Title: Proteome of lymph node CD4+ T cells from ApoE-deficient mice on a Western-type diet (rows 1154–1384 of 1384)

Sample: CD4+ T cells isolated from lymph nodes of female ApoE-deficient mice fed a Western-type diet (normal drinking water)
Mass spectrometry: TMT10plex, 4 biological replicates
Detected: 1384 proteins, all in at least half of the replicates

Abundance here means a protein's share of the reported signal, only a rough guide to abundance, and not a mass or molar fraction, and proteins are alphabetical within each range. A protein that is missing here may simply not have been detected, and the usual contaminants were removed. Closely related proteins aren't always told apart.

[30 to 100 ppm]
Aarsd1
Acot13
Afg3l2
Agfg1
Aifm1
Ap2b1
Apbb1ip
Arhgap25
Arhgap30
Arhgap4
Asl
Asrgl1
Atg3
Atl3
Atp5f1c
Atp5f1e
B4galnt1
Bcas2
Bcl2l13
Brk1
Calu
Cd44
Cd6
Cdkn1b
Cherp
Chtop
Clec2d/Clec2g/Clec2i
Copb2
Cops8
Csnk2a1
Ctcf
Ctps2
Cwc15
Cybc1
Cyfip2
Dap
Dctn1
Ddi2
Ddx42
Ddx6
Dffa
Diaph1
Dnajb1
Dnajc7
Dnm1l
Dnmt1
Dnpep
Dock11
Efhd2
Eif4a2
Eif4g2
Eif6
Emd
Eml4
Ephx1
Erap1
Esyt2
Ets1
Exosc6
Exosc8
Fdps
Fip1l1
Gabpa
Gatad2a
Gatad2b
Gbp7
Gdi1
Gimap7
Glipr2
Glrx
Glrx5
Gls
Gna13
Gpsm3
Grpel1
Gsdmd
Gtf2i
Hibch
Hmox2
Hnrnph3
Hnrnpll
Hnrnpul1
Hsd17b10
Ifit1
Ilkap
Ipo5
Iqgap2
Irf2bpl/Irf2bp2
Ivd
Larp7
M6pr
Map2k4
Map4
Mcm5
Metap2
Msh2
Msh6
Mtrex
Ndufa10
Ndufa12
Ndufa6
Ndufa7
Ndufv2
Nfs1
Nit2
Npepps
Nrdc
Nsun2
Nup153
Ogt
Pacs1
Pdcd6
Pepd
Pfdn5
Pfdn6
Pip4k2a
Plrg1
Polr2a
Ppat
Ppil1
Ppil4
Ppm1g
Ppp1r9b
Ppp2r2c/Ppp2r2a/Ppp2r2b
Ppp2r5c
Ppp3cb/Ppp3ca
Ppp4r3b/Ppp4r3a
Ppt1
Prep
Prkca
Psmb3
Psmc4
Psmd3
Psmd6
Ptbp3
Ptpn18
Ptpn7
Purb
Pym1
Q6PIU9 Uncharacterized protein FLJ45252 homolog
Rab35
Rae1
Ranbp2
Rap1gds1
Rela
Ripor2
Rnf114
Rpa1
Rpl30
Rprd1b
Rps6ka1
Rsu1
Rtn4
Sash3
Satb1
Scamp3
Sec22b
Sec24c
Septin11
Sf3a3
Sh3gl1
Sin3a
Sltm
Smarcd2
Smu1
Snrpb2
Snx1
Snx2
Son
Srp68
Srp72
Srrm2
Stat3
Stim1
Stk17b
Stoml2
Strap
Supt5h
Tbc1d10c
Tdrp
Thop1
Thyn1
Timm10
Timm13
Tmed7
Tpm1
Tpp2
Ttc38
Ubqln1
Ubqln2
Ubxn1
Ubxn7
Uchl5
Ufc1
Vbp1
Vdac3
Vps25
Vps26b
Vps29
Wars1
Was
Ybx1
Zc3h11a
Zc3h14
Zfand6
Znf207
Zpr1

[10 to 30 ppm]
Aimp2
Clint1
Ctsa
Ctsb
Ddx19a
Dnajc2
Igbp1/Igbp1b
Lancl1
Mdp1
Nelfb
Nup62
Poldip3
QNG1
Rbm12
Rbm22
Rngtt
Sipa1
Stk26
Trmt6
Zfr
Znf593

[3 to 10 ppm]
Dennd2d
Rad21

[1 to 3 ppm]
Ranbp3